== Annexin A7 (ANXA7), Macaca fascicularis [Q4R5L5] ==

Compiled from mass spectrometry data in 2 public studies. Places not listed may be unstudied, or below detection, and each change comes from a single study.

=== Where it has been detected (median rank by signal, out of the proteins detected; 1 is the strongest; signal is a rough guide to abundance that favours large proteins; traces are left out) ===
- spinal cord — no. 510 of 5200 (1 study)
- cerebral cortex — no. 540 of 5300 (1 study)

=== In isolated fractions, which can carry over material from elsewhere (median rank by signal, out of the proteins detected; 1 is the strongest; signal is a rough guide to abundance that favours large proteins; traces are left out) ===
- cerebral cortex, synaptosomes — no. 1000 of 7900 (1 study)